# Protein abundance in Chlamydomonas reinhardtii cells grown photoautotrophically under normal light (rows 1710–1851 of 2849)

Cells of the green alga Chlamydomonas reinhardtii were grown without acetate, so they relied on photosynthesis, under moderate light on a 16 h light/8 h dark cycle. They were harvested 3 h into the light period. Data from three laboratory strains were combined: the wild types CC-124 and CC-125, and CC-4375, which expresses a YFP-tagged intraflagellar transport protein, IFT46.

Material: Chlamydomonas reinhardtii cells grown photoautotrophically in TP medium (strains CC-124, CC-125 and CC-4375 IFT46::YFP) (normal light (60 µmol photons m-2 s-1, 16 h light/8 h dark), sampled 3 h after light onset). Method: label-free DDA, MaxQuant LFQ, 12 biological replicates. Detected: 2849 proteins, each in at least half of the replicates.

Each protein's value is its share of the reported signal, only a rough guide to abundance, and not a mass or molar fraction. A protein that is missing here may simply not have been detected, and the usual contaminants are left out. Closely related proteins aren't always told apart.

1710. RRM domain-containing protein (CHLRE_10g439700v5); 39 ppm
1711. Uncharacterized protein (TEF29); 39 ppm, found in 11 of 12
1712. protein ser/thr phosphatase___(1 of 3) PTHR11668//PTHR11668:SF267 - SERINE/THREONINE PROTEIN PHOSPHATASE // SUBFAMILY NOT NAMED (CPL3); 38 ppm
1713. (1 of 1) K14573 - nucleolar protein 4 (NOP4, RBM28) (CHLRE_02g104650v5); 38 ppm
1714. (1 of 3) PTHR10338:SF110 - VON WILLEBRAND FACTOR A DOMAIN-CONTAINING PROTEIN 5A (CHLRE_13g589450v5); 38 ppm
1715. (1 of 18) KOG4172 - Predicted E3 ubiquitin ligase (CHLRE_01g007774v5); 38 ppm
1716. Nucleoside phosphorylase domain-containing protein (CHLRE_03g162550v5); 38 ppm, found in 11 of 12
1717. conserved protein required for cytochrome b6 assembly___(1 of 2) PF11152 - Protein of unknown function (DUF2930) (DUF2930) (CCB4); 38 ppm, found in 11 of 12
1718. Serine/threonine protein kinase___(1 of 6) K14498 - serine/threonine-protein kinase SRK2 (SNRK2) (CHLRE_02g075900v5); 38 ppm, found in 8 of 12
1719. //unknown protein// (CHLRE_10g430300v5); 38 ppm
1720. (1 of 2) PTHR10288//PTHR10288:SF145 - KH DOMAIN CONTAINING RNA BINDING PROTEIN // P-ELEMENT SOMATIC INHIBITOR, ISOFORM C (CHLRE_02g074511v5); 38 ppm
1721. Dienelactone hydrolase family protein___(1 of 2) K01061 - carboxymethylenebutenolidase (E3.1.1.45) (CGL113); 38 ppm, found in 7 of 12
1722. Aldo/keto reductase___(1 of 4) 1.1.1.65 - Pyridoxine 4-dehydrogenase / Pyridoxine dehydrogenase (CHLRE_12g518900v5); 38 ppm
1723. Flagellar outer dynein arm intermediate chain 1___(1 of 1) K10409 - dynein intermediate chain 1, axonemal (DNAI1) (DIC1); 38 ppm
1724. (1 of 3) K05302 - SET domain-containing protein 6 (SETD6) (CHLRE_09g393728v5); 38 ppm
1725. Methylthioribose-1-phosphate isomerase (CHLRE_16g673550v5); 38 ppm
1726. //unknown protein// (CHLRE_14g613800v5); 38 ppm, found in 8 of 12
1727. (1 of 1) K14018 - phospholipase A-2-activating protein (PLAA, DOA1, UFD3) (CHLRE_09g389912v5); 38 ppm
1728. Electron transfer flavoprotein alpha subunit___(1 of 1) 1.3.1.95 - Acryloyl-CoA reductase (NADH) (ETF1); 38 ppm
1729. SF-assemblin (SFA1); 38 ppm
1730. Pre-mRNA splicing factor___(1 of 1) K12828 - splicing factor 3B subunit 1 (SF3B1, SAP155) (CHLRE_12g494100v5); 38 ppm
1731. Tektin (CHLREDRAFT_24358); 38 ppm
1732. Mitochondrial half-size ABC transporter, membrane protein___(1 of 2) K05661 - ATP-binding cassette, subfamily B (MDR/TAP), member 6 (ABCB6) (CDS1); 38 ppm
1733. Sulfur acclimation protein 3___(1 of 1) PTHR24343//PTHR24343:SF207 - SERINE/THREONINE KINASE // SERINE/THREONINE-PROTEIN KINASE SRK2C (SAC3); 38 ppm
1734. related to carotenoid 9,10-9,10 cleavage dioxygenase___(1 of 1) K11159 - carotenoid cleavage dioxygenase (K11159) (CCD1); 38 ppm, found in 8 of 12
1735. NIFU2; 38 ppm, found in 10 of 12
1736. (1 of 1) PTHR24104:SF13 - HALOACID DEHALOGENASE-LIKE HYDROLASE FAMILY PROTEIN (CHLRE_13g586050v5); 38 ppm
1737. 3,5-cyclic-nucleotide phosphodiesterase___(1 of 5) K13293 - cAMP-specific phosphodiesterase 4 (PDE4) (PDE14); 38 ppm
1738. (1 of 1) K18749 - protein LSM14 (LSM14, RAP55, SCD6) (CHLRE_08g378000v5); 37 ppm, found in 10 of 12
1739. Peptide deformylase___(1 of 1) PTHR10458//PTHR10458:SF2 - PEPTIDE DEFORMYLASE // PEPTIDE DEFORMYLASE 1B, CHLOROPLASTIC/MITOCHONDRIAL (PDF1B); 37 ppm
1740. DUF2322 family protein (CHLRE_05g241000v5); 37 ppm, found in 8 of 12
1741. Cyclopropyl isomerase-like protein___(1 of 1) 5.5.1.9 - Cycloeucalenol cycloisomerase / Cycloeucalenol--obtusifoliol isomerase (CPI1); 37 ppm, found in 8 of 12
1742. EF-hand domain-containing protein (CHLRE_07g347050v5); 37 ppm
1743. Meiosis-specific nuclear structural protein 1 (CHLRE_17g737100v5); 37 ppm, found in 11 of 12
1744. (1 of 2) K14411 - RNA-binding protein Musashi (MSI) (CHLRE_16g662702v5); 37 ppm, found in 9 of 12
1745. Dihydrolipoamide acetyltransferase___(1 of 1) 2.3.1.168 - Dihydrolipoyllysine-residue (2-methylpropanoyl)transferase / Dihydrolipoyl transacylase (DLA4); 37 ppm, found in 8 of 12
1746. (1 of 1) K14820 - ribosome biogenesis protein BRX1 (BRX1, BRIX1) (CHLRE_02g095400v5); 37 ppm
1747. (1 of 1) PTHR17630//PTHR17630:SF50 - DIENELACTONE HYDROLASE // SUBFAMILY NOT NAMED (CHLRE_12g524600v5); 37 ppm
1748. //unknown protein// (CHLRE_06g295500v5); 37 ppm, found in 10 of 12
1749. //unknown protein// (COP5); 37 ppm
1750. AD domain-containing protein (CHLRE_10g421850v5); 37 ppm
1751. pullulanase-type starch debranching enzyme___(1 of 1) 3.2.1.142//3.2.1.41 - Limit dextrinase / R-enzyme // Pullulanase / Pullulan 6-glucanohydrolase (PUL1); 37 ppm
1752. Carbonic anhydrase-related protein___(1 of 1) PTHR34457:SF1 - EMBRYO DEFECTIVE 2410 PROTEIN (CHLRE_05g243150v5); 37 ppm, found in 9 of 12
1753. Pyruvate decarboxylase___(1 of 1) 4.1.1.1 - Pyruvate decarboxylase / Pyruvic decarboxylase (PDC3); 37 ppm, found in 9 of 12
1754. MICOS complex subunit MIC60 (CHLRE_08g358950v5); 37 ppm
1755. //unknown protein// (CHLRE_12g537050v5); 37 ppm, found in 6 of 12
1756. (1 of 8) PF12680 - SnoaL-like domain (SnoaL_2) (CHLRE_11g478100v5); 37 ppm, found in 11 of 12
1757. (1 of 1) 1.3.1.38//1.3.1.93 - Trans-2-enoyl-CoA reductase (NADPH) // Very-long-chain enoyl-CoA reductase (CHLRE_14g615050v5); 37 ppm, found in 11 of 12
1758. Type-II NADH dehydrogenase___(1 of 1) K17872 - NADH:ubiquinone reductase (non-electrogenic) (ndh2) (NDA5); 37 ppm, found in 10 of 12
1759. Glycosyl hydrolase___(1 of 2) 3.2.1.21 - Beta-glucosidase / Gentobiase (GHL1); 37 ppm, found in 11 of 12
1760. (1 of 3) PTHR19211:SF15 - ATP-BINDING CASSETTE SUB-FAMILY F MEMBER 2 (CHLRE_01g023787v5); 37 ppm, found in 11 of 12
1761. DNA-directed RNA polymerase subunit beta C-terminal section (rpoB2); 36 ppm
1762. ATP-sulfurylase___(1 of 2) 2.7.7.4 - Sulfate adenylyltransferase / Sulfurylase (ATS2); 36 ppm
1763. Dynein-1-beta heavy chain, flagellar inner arm I1 complex (DHC10); 36 ppm
1764. Ornithine transaminase___(1 of 1) 2.6.1.13 - Ornithine aminotransferase / Ornithine--oxo-acid transaminase (OTA1); 36 ppm
1765. //unknown protein// (CHLRE_08g358552v5); 36 ppm, found in 10 of 12
1766. Flagellar Asociated Protein 329___(1 of 5) K01537 - Ca2+-transporting ATPase (E3.6.3.8) (FAP329); 36 ppm
1767. Mitochondrial substrate carrier protein___(1 of 4) KOG0756 - Mitochondrial tricarboxylate/dicarboxylate carrier proteins (MCP1); 36 ppm
1768. (1 of 1) K03239 - translation initiation factor eIF-2B subunit alpha (EIF2B1) (CHLRE_16g687518v5); 36 ppm, found in 10 of 12
1769. N-myristoyl transferase___(1 of 1) 2.3.1.97 - Glycylpeptide N-tetradecanoyltransferase / Peptide N-tetradecanoyltransferase (NMT1); 36 ppm
1770. (1 of 1) K14824 - ribosome biogenesis protein ERB1 (ERB1, BOP1) (CHLRE_10g417950v5); 36 ppm
1771. TPR-Repeat Flagellar Associated Protein 31___(1 of 11) PTHR19959 - KINESIN LIGHT CHAIN (FAP31); 36 ppm
1772. //unknown protein// (CHLRE_06g278116v5); 36 ppm, found in 7 of 12
1773. Glutathione S-transferase___(1 of 3) K07393 - putative glutathione S-transferase (ECM4) (CHLRE_03g154950v5); 36 ppm
1774. Conserved in the Green Lineage (CGL40); 36 ppm, found in 10 of 12
1775. Similar to Chloroplast SRP54___(1 of 1) PTHR11564:SF7 - SIGNAL RECOGNITION PARTICLE 54 KDA PROTEIN, CHLOROPLASTIC (SRP54L); 36 ppm
1776. Intraflagellar Transport Protein 140___(1 of 1) PTHR15722//PTHR15722:SF7 - IFT140/172-RELATED // INTRAFLAGELLAR TRANSPORT PROTEIN 140 HOMOLOG (IFT140); 36 ppm
1777. Riboflavin metabolism-associated deaminase___(1 of 2) 3.5.4.26 - Diaminohydroxyphosphoribosylaminopyrimidine deaminase (RFD1); 36 ppm, found in 10 of 12
1778. Sigma2-Adaptin___(1 of 1) K11827 - AP-2 complex subunit sigma-1 (AP2S1) (AP2S2); 36 ppm, found in 9 of 12
1779. cilia-sensing, structure and/or assembly___(1 of 1) PTHR21439 - OXIDORED-NITRO DOMAIN-CONTAINING PROTEIN (SSA4); 36 ppm
1780. Intraflagellar transport protein 144___(1 of 1) PTHR14920:SF0 - WD REPEAT-CONTAINING PROTEIN 19 (IFT144); 36 ppm
1781. Nucleosome remodeling factor___(1 of 1) PTHR22850//PTHR22850:SF82 - WD40 REPEAT FAMILY // HISTONE-BINDING PROTEIN RBBP7 (NURF55); 36 ppm
1782. Glutathione peroxidase___(1 of 1) PTHR11592//PTHR11592:SF39 - GLUTATHIONE PEROXIDASE // SUBFAMILY NOT NAMED (GPX3); 36 ppm
1783. (1 of 7) PF00582 - Universal stress protein family (Usp) (CHLRE_07g356850v5); 36 ppm, found in 11 of 12
1784. (1 of 1) PTHR31423//PTHR31423:SF3 - FAMILY NOT NAMED // PROLYL-TRNA SYNTHETASE ASSOCIATED DOMAIN-CONTAINING PROTEIN 1-RELATED (CHLRE_10g425950v5); 36 ppm
1785. Intraflagellar Transport Protein 38___(1 of 1) PTHR21547//PTHR21547:SF0 - CLUSTERIN ASSOCIATED PROTEIN 1 // CLUSTERIN-ASSOCIATED PROTEIN 1 (IFT38); 36 ppm
1786. //unknown protein// (CHLRE_16g659900v5); 36 ppm, found in 10 of 12
1787. PMK; 36 ppm
1788. Vitamin K epoxide reductase___(1 of 1) PTHR34573:SF1 - THIOL-DISULFIDE OXIDOREDUCTASE LTO1 (LTO1); 36 ppm
1789. Ribonucleoside-diphosphate reductase R1 subunit___(1 of 1) K10807 - ribonucleoside-diphosphate reductase subunit M1 (RRM1) (RIR1); 36 ppm
1790. Apyrase ortholog___(1 of 1) K14641 - apyrase (APY1_2) (CHLRE_06g273500v5); 36 ppm, found in 9 of 12
1791. Fructokinase___(1 of 1) 2.7.1.4 - Fructokinase / D-fructokinase (FRK2); 36 ppm
1792. (1 of 1) K12602 - WD repeat-containing protein 61 (WDR61, REC14, SKI8) (CHLRE_11g468377v5); 35 ppm
1793. Pyridoxal phosphate homeostasis protein (CHLRE_01g010848v5); 35 ppm, found in 10 of 12
1794. Peptidyl-prolyl cis-trans isomerase, parvulin-type___(1 of 1) PTHR10657//PTHR10657:SF12 - PEPTIDYL-PROLYL CIS-TRANS ISOMERASE // SUBFAMILY NOT NAMED (PIN3); 35 ppm, found in 10 of 12
1795. DnaJ-like Zinc-finger protein___(1 of 1) PTHR15852//PTHR15852:SF22 - FAMILY NOT NAMED // PROTEIN SSU-2, ISOFORM B (ZNJ1); 35 ppm, found in 7 of 12
1796. (1 of 1) K13098 - RNA-binding protein FUS (TLS, FUS) (CHLRE_07g328400v5); 35 ppm, found in 10 of 12
1797. Dihydrolipoamide succinyltransferase___(1 of 3) 2.3.1.61 - Dihydrolipoyllysine-residue succinyltransferase / Succinyl-CoA:dihydrolipoate S-succinyltransferase (OGD3); 35 ppm, found in 8 of 12
1798. Uncharacterized protein (CHLRE_13g584200v5); 35 ppm
1799. (1 of 1) PTHR12735//PTHR12735:SF22 - BOLA-LIKE PROTEIN-RELATED // SUBFAMILY NOT NAMED (CHLRE_06g309717v5); 35 ppm
1800. (1 of 1) 1.1.1.62 - 17-beta-estradiol 17-dehydrogenase / Estrogen 17-oxidoreductase (CHLRE_09g392430v5); 35 ppm
1801. Serine/arginine-rich pre-mRNA splicing factor___(1 of 2) K12900 - FUS-interacting serine-arginine-rich protein 1 (FUSIP1) (SRS2); 35 ppm, found in 11 of 12
1802. (1 of 1) PTHR22594//PTHR22594:SF5 - ASPARTYL/LYSYL-TRNA SYNTHETASE // ASPARTATE--TRNA LIGASE, MITOCHONDRIAL (CHLRE_09g390986v5); 35 ppm, found in 11 of 12
1803. Gamma1-Adaptin___(1 of 1) K12391 - AP-1 complex subunit gamma-1 (AP1G1) (AP1G1); 35 ppm, found in 11 of 12
1804. Conserved in the Green Lineage and Diatoms___(1 of 1) PTHR34214:SF3 - GB (CGLD27); 35 ppm, found in 11 of 12
1805. Oligsaccharyl transferase STT3 subunit___(1 of 1) PTHR13872:SF23 - DOLICHYL-DIPHOSPHOOLIGOSACCHARIDE--PROTEIN GLYCOSYLTRANSFERASE SUBUNIT STT3B (GTR25); 35 ppm
1806. Xaa-His dipeptidase___(1 of 1) PTHR11014//PTHR11014:SF54 - PEPTIDASE M20 FAMILY MEMBER // CYTOSOL NON-SPECIFIC DIPEPTIDASE (CHLRE_13g607000v5); 35 ppm, found in 11 of 12
1807. 20S proteasome beta subunit A2___(1 of 2) K02738 - 20S proteasome subunit beta 1 (PSMB6) (PBA2); 35 ppm
1808. Peptide chain release factor___(1 of 1) KOG2726 - Mitochondrial polypeptide chain release factor (PRF1); 35 ppm
1809. (1 of 1) K01303 - acylaminoacyl-peptidase (CHLRE_05g241650v5); 35 ppm
1810. Arylsulfatase___(1 of 19) 3.1.6.1 - Arylsulfatase / Sulfatase (ARS5); 35 ppm
1811. tRNA (uracil-5-)-methyltransferase___(1 of 1) 2.1.1.190 - 23S rRNA (uracil(1939)-C(5))-methyltransferase / RNA uridine methyltransferase A (CHLRE_12g501100v5); 35 ppm
1812. //unknown protein// (CHLRE_10g428050v5); 35 ppm
1813. (1 of 1) PTHR32183:SF6 - THIOCYANATE METHYLTRANSFERASE 1-RELATED (CHLRE_04g215600v5); 35 ppm, found in 11 of 12
1814. (1 of 2) PF01465 - GRIP domain (GRIP) (CHLRE_09g398808v5); 35 ppm, found in 6 of 12
1815. Conserved protein, arabidopsis homolog is related to arabidopsis cyclin delta-3 (CGLD8); 35 ppm
1816. Sodium:solute symporter___(1 of 1) PTHR11819//PTHR11819:SF159 - SODIUM/SOLUTE SYMPORTER // SUBFAMILY NOT NAMED (NSS3); 35 ppm, found in 8 of 12
1817. RING-type E3 ubiquitin transferase (CHLRE_03g173900v5); 34 ppm
1818. Prolyl 4-hydroxylase 7___(1 of 13) K00472 - prolyl 4-hydroxylase (E1.14.11.2) (PFH7); 34 ppm, found in 7 of 12
1819. (1 of 2) 3.4.24.35 - Gelatinase B / Type V collagenase (CHLRE_14g614600v5); 34 ppm, found in 9 of 12
1820. Intraflagellar transport protein 172 (IFT172); 34 ppm
1821. (1 of 11) PF13360 - PQQ-like domain (PQQ_2) (CHLRE_03g157751v5); 34 ppm, found in 10 of 12
1822. (1 of 1) K14555 - U3 small nucleolar RNA-associated protein 13 (UTP13, TBL3) (CHLRE_07g344050v5); 34 ppm
1823. Puf protein___(1 of 1) K14844 - pumilio homology domain family member 6 (PUF6) (PUF1); 34 ppm
1824. //unknown protein// (CHLRE_06g307750v5); 34 ppm
1825. (1 of 3) PF07887 - Calmodulin binding protein-like (Calmodulin_bind) (CHLRE_06g270750v5); 34 ppm, found in 11 of 12
1826. (1 of 1) K05609 - ubiquitin carboxyl-terminal hydrolase L3 (CHLRE_03g194250v5); 34 ppm, found in 11 of 12
1827. Pyruvate kinase___(1 of 2) PTHR11817//PTHR11817:SF3 - PYRUVATE KINASE // PYRUVATE KINASE (PYK3); 34 ppm
1828. //unknown protein// (CHLRE_05g242858v5); 34 ppm
1829. 4-hydroxyphenylpyruvate dioxygenase___(1 of 1) K00457 - 4-hydroxyphenylpyruvate dioxygenase (HPD, hppD) (CHLRE_09g398993v5); 34 ppm, found in 11 of 12
1830. (1 of 2) K13354 - solute carrier family 25 (peroxisomal adenine nucleotide transporter), member 17 (SLC25A17, PMP34) (CHLRE_02g094250v5); 34 ppm, found in 8 of 12
1831. (1 of 2) K06287 - septum formation protein (maf) (CHLRE_05g243451v5); 34 ppm, found in 11 of 12
1832. (1 of 2) 3.4.13.9 - Xaa-Pro dipeptidase / X-Pro dipeptidase (CHLRE_07g342920v5); 34 ppm
1833. (1 of 1) 4.1.3.4 - Hydroxymethylglutaryl-CoA lyase / HMG-CoA lyase (CHLRE_12g485550v5); 34 ppm
1834. (1 of 7) 2.4.1.255 - Protein O-GlcNAc transferase / OGTase (CHLRE_12g537550v5); 34 ppm
1835. //unknown protein// (CHLRE_11g482600v5); 34 ppm
1836. O-acetylserine (Thiol)-lyase/cysteine synthase___(1 of 3) 2.5.1.47 - Cysteine synthase / OAS sulfhydrylase (OASTL1); 34 ppm
1837. Flagellar Associated Protein 235___(1 of 3) PF03703 - Bacterial PH domain (bPH_2) (FAP235); 34 ppm, found in 9 of 12
1838. DEAD/DEAH box helicase___(1 of 3) PTHR24031:SF232 - ATP-DEPENDENT RNA HELICASE TDRD12-RELATED (HEL61); 34 ppm
1839. Glutathione S-transferase___(1 of 6) PTHR11571:SF118 - GLUTATHIONE S-TRANSFERASE P-RELATED (CHLRE_02g142200v5); 34 ppm
1840. Outer Arm Dynein-IFT adaptor___(1 of 1) PTHR22847//PTHR22847:SF464 - WD40 REPEAT PROTEIN // DYNEIN ASSEMBLY FACTOR WITH WDR REPEAT DOMAINS 1 (DAW1); 34 ppm
1841. COP-II coat subunit___(1 of 1) K14004 - protein transport protein SEC13 (SEC13) (SEC13); 34 ppm, found in 9 of 12
1842. (1 of 1) K02331 - DNA polymerase phi (CHLRE_01g012350v5); 34 ppm
1843. Uroporphyrinogen decarboxylase___(1 of 1) PTHR21091//PTHR21091:SF100 - METHYLTETRAHYDROFOLATE:HOMOCYSTEINE METHYLTRANSFERASE RELATED // SUBFAMILY NOT NAMED (UROD3); 34 ppm
1844. bZIP transcription factor___(1 of 2) PTHR33694:SF1 - UDP-3-O-[3-HYDROXYMYRISTOYL] N-ACETYLGLUCOSAMINE DEACETYLASE (CHLRE_16g653300v5); 34 ppm, found in 10 of 12
1845. Putative organellar translation elongation factor EFG/EF2___(1 of 1) PTHR23115//PTHR23115:SF96 - TRANSLATION FACTOR // SUBFAMILY NOT NAMED (EFG6); 34 ppm, found in 10 of 12
1846. Putative ribosomal RNA methyltransferase___(1 of 1) 2.1.1.167 - 27S pre-rRNA (guanosine(2922)-2-O)-methyltransferase (CHLRE_12g529500v5); 34 ppm, found in 11 of 12
1847. Phosphoprotein phosphatase 2C-related___(1 of 14) KOG0698 - Serine/threonine protein phosphatase (PPP16); 33 ppm
1848. //unknown protein// (CHLRE_10g430000v5); 33 ppm
1849. (1 of 1) K14309 - nuclear pore complex protein Nup93 (NUP93, NIC96) (CHLRE_17g717800v5); 33 ppm
1850. 3-hydroxyisobutyrate dehydrogenase___(1 of 1) 1.1.1.31 - 3-hydroxyisobutyrate dehydrogenase (HID1); 33 ppm
1851. (1 of 1) K14794 - ribosomal RNA-processing protein 12 (RRP12) (CHLRE_19g751197v5); 33 ppm